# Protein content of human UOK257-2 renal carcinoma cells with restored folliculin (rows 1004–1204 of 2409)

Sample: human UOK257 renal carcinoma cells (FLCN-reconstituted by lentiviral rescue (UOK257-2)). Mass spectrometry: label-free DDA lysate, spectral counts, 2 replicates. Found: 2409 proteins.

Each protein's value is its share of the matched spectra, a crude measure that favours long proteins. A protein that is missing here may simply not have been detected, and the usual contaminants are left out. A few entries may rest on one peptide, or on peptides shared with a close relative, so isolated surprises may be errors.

NUP153 (Nuclear pore complex protein Nup153): 200 ppm; PEPD (Xaa-Pro dipeptidase): 200 ppm; RAD50 (DNA repair protein RAD50): 200 ppm; DNAJC9 (DnaJ homolog subfamily C member 9): 200 ppm; PEA15 (Astrocytic phosphoprotein PEA-15): 200 ppm; PDHA1 (Pyruvate dehydrogenase E1 component subunit alpha, somatic form, mitochondrial): 200 ppm; UCK2 (Uridine-cytidine kinase 2): 200 ppm; ANP32E (Acidic leucine-rich nuclear phosphoprotein 32 family member E): 200 ppm; CTBP2 (C-terminal-binding protein 2): 200 ppm; MYL1/MYL3 (Myosin light chain 1/3, skeletal muscle isoform): 200 ppm; RALA (Ras-related protein Ral-A): 200 ppm; RNF213 (E3 ubiquitin-protein ligase RNF213): 200 ppm; GGCT (Gamma-glutamylcyclotransferase): 200 ppm; SRP68 (Signal recognition particle subunit SRP68): 200 ppm; KIF4A (Chromosome-associated kinesin KIF4A): 200 ppm; CPSF6 (Cleavage and polyadenylation specificity factor subunit 6): 200 ppm; EIF3M (Eukaryotic translation initiation factor 3 subunit M): 200 ppm.
ARF5 (ADP-ribosylation factor 5): 200 ppm; SEC24A (Protein transport protein Sec24A): 200 ppm; ACP1 (Low molecular weight phosphotyrosine protein phosphatase): 200 ppm; ABCC1 (Multidrug resistance-associated protein 1): 200 ppm; NDUFA4 (Cytochrome c oxidase subunit NDUFA4): 200 ppm; QPRT (Nicotinate-nucleotide pyrophosphorylase [carboxylating]): 200 ppm; SF3A2 (Splicing factor 3A subunit 2): 200 ppm; GPC1 (Glypican-1): 200 ppm; PSMB6 (Proteasome subunit beta type-6): 200 ppm; DDX42 (ATP-dependent RNA helicase DDX42): 200 ppm; PELO (Protein pelota homolog): 200 ppm; FAM129A: 200 ppm; IPO4 (Importin-4): 200 ppm; IFI35 (Interferon-induced 35 kDa protein): 200 ppm; SULT1A1/SULT1A4/SULT1A3/… (Sulfotransferase 1A1): 200 ppm; VDAC3 (Non-selective voltage-gated ion channel VDAC3): 200 ppm; PPIL1 (Peptidyl-prolyl cis-trans isomerase-like 1): 200 ppm.
MRPL38 (Large ribosomal subunit protein mL38): 200 ppm; UBE2D3/UBE2D2 (Ubiquitin-conjugating enzyme E2 D3): 200 ppm; SNRPA1 (U2 small nuclear ribonucleoprotein A'): 200 ppm; DLST (Dihydrolipoyllysine-residue succinyltransferase component of 2-oxoglutarate dehydrogenase complex, mitochondrial): 200 ppm; SUCLG2 (Succinate--CoA ligase [GDP-forming] subunit beta, mitochondrial): 200 ppm; CTPS1 (CTP synthase 1): 200 ppm; PMPCA (Mitochondrial-processing peptidase subunit alpha): 200 ppm; DUSP3 (Dual specificity protein phosphatase 3): 200 ppm; EIF1 (Eukaryotic translation initiation factor 1): 200 ppm; CTNNB1 (Catenin beta-1): 200 ppm; IKBIP (Inhibitor of nuclear factor kappa-B kinase-interacting protein): 200 ppm; PFAS (Phosphoribosylformylglycinamidine synthase): 200 ppm; UGP2 (UTP--glucose-1-phosphate uridylyltransferase): 200 ppm; FHL2 (Four and a half LIM domains protein 2): 200 ppm; TUBA1C (Tubulin alpha-1C chain): 200 ppm; ECI1 (Enoyl-CoA delta isomerase 1, mitochondrial): 200 ppm; MYO1B (Unconventional myosin-Ib): 200 ppm.
U2SURP (U2 snRNP-associated SURP motif-containing protein): 200 ppm; 62: 200 ppm; SCAMP3 (Secretory carrier-associated membrane protein 3): 180 ppm; CHD4 (Chromodomain-helicase-DNA-binding protein 4): 180 ppm; UBE2K (Ubiquitin-conjugating enzyme E2 K): 180 ppm; REEP5 (Receptor expression-enhancing protein 5): 180 ppm; TYMS (Thymidylate synthase): 180 ppm; DPY30 (Protein dpy-30 homolog): 180 ppm; HM13 (Signal peptide peptidase): 180 ppm; ATP5J2: 180 ppm; OGDH (2-oxoglutarate dehydrogenase complex component E1): 180 ppm; ATP1B1 (Sodium/potassium-transporting ATPase subunit beta-1): 180 ppm; CUTA (Protein CutA): 180 ppm; TRMT112 (Multifunctional methyltransferase subunit TRM112-like protein): 180 ppm; SAP18 (Histone deacetylase complex subunit SAP18): 180 ppm; USP9X (Ubiquitin carboxyl-terminal hydrolase 9X): 180 ppm; TXNL1 (Thioredoxin-like protein 1): 180 ppm.
DAZAP1 (DAZ-associated protein 1): 180 ppm; CYC1 (Cytochrome c1, heme protein, mitochondrial): 180 ppm; HIST1H3A: 180 ppm; HAT1 (Histone acetyltransferase type B catalytic subunit): 180 ppm; GNL3 (Guanine nucleotide-binding protein-like 3): 180 ppm; YKT6 (Synaptobrevin homolog YKT6): 180 ppm; UGGT1 (UDP-glucose:glycoprotein glucosyltransferase 1): 180 ppm; DEK (Protein DEK): 180 ppm; TWF1 (Twinfilin-1): 180 ppm; APOE (Apolipoprotein E): 180 ppm; MCTS1 (Malignant T-cell-amplified sequence 1): 180 ppm; PDCD6 (Programmed cell death protein 6): 180 ppm; KPNA6 (Importin subunit alpha-7): 180 ppm; MLEC (Malectin): 180 ppm; MGMT (Methylated-DNA--protein-cysteine methyltransferase): 180 ppm; COPE (Coatomer subunit epsilon): 180 ppm; CSNK2A1/CSNK2A3 (Casein kinase II subunit alpha): 180 ppm.
S100A16 (Protein S100-A16): 180 ppm; TMX1 (Thioredoxin-related transmembrane protein 1): 180 ppm; AP1G1 (AP-1 complex subunit gamma-1): 180 ppm; 2496: 180 ppm; KLC1 (Kinesin light chain 1): 180 ppm; OGFR (Opioid growth factor receptor): 180 ppm; COPZ1 (Coatomer subunit zeta-1): 180 ppm; VAMP3 (Vesicle-associated membrane protein 3): 180 ppm; RPS26/RPS26P11 (Small ribosomal subunit protein eS26): 180 ppm; SSR1 (Translocon-associated protein subunit alpha): 180 ppm; DYNC1LI2 (Cytoplasmic dynein 1 light intermediate chain 2): 180 ppm; EIF5B (Eukaryotic translation initiation factor 5B): 180 ppm; RBM28 (RNA-binding protein 28): 180 ppm; DDX6 (Probable ATP-dependent RNA helicase DDX6): 180 ppm; H2AFV: 180 ppm; CAT (Catalase): 180 ppm; GNB1 (Guanine nucleotide-binding protein G(I)/G(S)/G(T) subunit beta-1): 180 ppm.
AKR1D1 (Aldo-keto reductase family 1 member D1): 180 ppm; SEC13 (Protein SEC13 homolog): 170 ppm; TJP1 (Tight junction protein 1): 170 ppm; DNAJB1 (DnaJ homolog subfamily B member 1): 170 ppm; ARHGAP17 (Rho GTPase-activating protein 17): 170 ppm; RFC4 (Replication factor C subunit 4): 170 ppm; PGP (Glycerol-3-phosphate phosphatase): 170 ppm; MBNL1/MBNL2 (Muscleblind-like protein 1): 170 ppm; ABCF2 (ATP-binding cassette sub-family F member 2): 170 ppm; TUBA4A (Tubulin alpha-4A chain): 170 ppm; CHORDC1 (Cysteine and histidine-rich domain-containing protein 1): 170 ppm; PIR (Pirin): 170 ppm; SNRPE (Small nuclear ribonucleoprotein E): 170 ppm; MYBBP1A (Myb-binding protein 1A): 170 ppm; EBNA1BP2 (Probable rRNA-processing protein EBP2): 170 ppm; CSTF2/CSTF2T (Cleavage stimulation factor subunit 2): 170 ppm; RBM39 (RNA-binding protein 39): 170 ppm.
OPA1 (Dynamin-like GTPase OPA1, mitochondrial): 170 ppm; PON2 (Serum paraoxonase/arylesterase 2): 170 ppm; METAP2 (Methionine aminopeptidase 2): 170 ppm; FLII (Protein flightless-1 homolog): 170 ppm; AIMP1 (Aminoacyl tRNA synthase complex-interacting multifunctional protein 1): 170 ppm; CCDC58: 170 ppm; PPP1R18 (Phostensin): 170 ppm; MXRA7 (Matrix-remodeling-associated protein 7): 170 ppm; APOL2 (Apolipoprotein L2): 170 ppm; FBL (rRNA 2'-O-methyltransferase fibrillarin): 170 ppm; PRPS2 (Ribose-phosphate pyrophosphokinase 2): 170 ppm; EPS8 (Epidermal growth factor receptor kinase substrate 8): 170 ppm; RPA1 (Replication protein A 70 kDa DNA-binding subunit): 170 ppm; MYL9 (Myosin regulatory light polypeptide 9): 170 ppm; CHMP1A (Charged multivesicular body protein 1a): 170 ppm; ERGIC1 (Endoplasmic reticulum-Golgi intermediate compartment protein 1): 170 ppm; TFAM (Transcription factor A, mitochondrial): 170 ppm.
PHF5A (PHD finger-like domain-containing protein 5A): 170 ppm; SF3B4 (Splicing factor 3B subunit 4): 170 ppm; PPP1R7 (Protein phosphatase 1 regulatory subunit 7): 170 ppm; UFC1 (Ubiquitin-fold modifier-conjugating enzyme 1): 170 ppm; NAPA (Alpha-soluble NSF attachment protein): 170 ppm; LCP1 (Plastin-2): 170 ppm; NOC2L (Nucleolar complex protein 2 homolog): 170 ppm; LRRC47 (Leucine-rich repeat-containing protein 47): 170 ppm; RBM4/RBM4B (RNA-binding protein 4): 170 ppm; MAGED2 (Melanoma-associated antigen D2): 170 ppm; RAB21 (Ras-related protein Rab-21): 170 ppm; HEBP2 (Heme-binding protein 2): 170 ppm; VPS29 (Vacuolar protein sorting-associated protein 29): 170 ppm; DPP3 (Dipeptidyl peptidase 3): 170 ppm; SLC7A5 (Large neutral amino acids transporter small subunit 1): 170 ppm; ITPA (Inosine triphosphate pyrophosphatase): 170 ppm; CTSC (Dipeptidyl peptidase 1): 170 ppm.
NLN (Neurolysin, mitochondrial): 170 ppm; UTRN (Utrophin): 170 ppm; TES (Testin): 170 ppm; YBX3 (Y-box-binding protein 3): 170 ppm; SEC23IP (SEC23-interacting protein): 160 ppm; GEMIN5 (Gem-associated protein 5): 160 ppm; NAT10 (RNA cytidine acetyltransferase): 160 ppm; ACAA2 (3-ketoacyl-CoA thiolase, mitochondrial): 160 ppm; IDE (Insulin-degrading enzyme): 160 ppm; TGM2 (Protein-glutamine gamma-glutamyltransferase 2): 160 ppm; LACTB2 (Endoribonuclease LACTB2): 160 ppm; MESDC2: 160 ppm; AGFG1 (Arf-GAP domain and FG repeat-containing protein 1): 160 ppm; PPP2R2A/PPP2R2B/PPP2R2D (Serine/threonine-protein phosphatase 2A 55 kDa regulatory subunit B alpha isoform): 160 ppm; SARNP (SAP domain-containing ribonucleoprotein): 160 ppm; NOMO2/NOMO3/NOMO1 (BOS complex subunit NOMO2): 160 ppm; GNAI3 (Guanine nucleotide-binding protein G(i) subunit alpha-3): 160 ppm.
MARS: 160 ppm; TM9SF3 (Transmembrane 9 superfamily member 3): 160 ppm; MAVS (Mitochondrial antiviral-signaling protein): 160 ppm; SH3GL1 (Endophilin-A2): 160 ppm; TMCO1 (Calcium load-activated calcium channel): 160 ppm; PCNP (PEST proteolytic signal-containing nuclear protein): 160 ppm; HMOX2 (Heme oxygenase 2): 160 ppm; ZFR (Zinc finger RNA-binding protein): 160 ppm; COPS3 (COP9 signalosome complex subunit 3): 160 ppm; UBA6 (Ubiquitin-like modifier-activating enzyme 6): 160 ppm; ITPR3 (Inositol 1,4,5-trisphosphate-gated calcium channel ITPR3): 160 ppm; VAPA (Vesicle-associated membrane protein-associated protein A): 160 ppm; NIT2 (Omega-amidase NIT2): 160 ppm; SPR (Sepiapterin reductase): 160 ppm; MLLT4: 160 ppm; RAB35 (Ras-related protein Rab-35): 160 ppm; CBX1 (Chromobox protein homolog 1): 160 ppm.
DIABLO (Diablo IAP-binding mitochondrial protein): 160 ppm; TGOLN2 (Trans-Golgi network integral membrane protein 2): 160 ppm; ZRANB2 (Zinc finger Ran-binding domain-containing protein 2): 160 ppm; THUMPD1 (THUMP domain-containing protein 1): 160 ppm; VTA1 (Vacuolar protein sorting-associated protein VTA1 homolog): 160 ppm; HCFC1 (Host cell factor 1): 160 ppm; BUB1B (Mitotic checkpoint serine/threonine-protein kinase BUB1 beta): 160 ppm; PES1 (Pescadillo homolog): 160 ppm; HN1: 160 ppm; SNRPC (U1 small nuclear ribonucleoprotein C): 160 ppm; UBE2I (SUMO-conjugating enzyme UBC9): 160 ppm; INF2 (Inverted formin-2): 160 ppm; WIBG: 160 ppm; UMPS (Uridine 5'-monophosphate synthase): 160 ppm.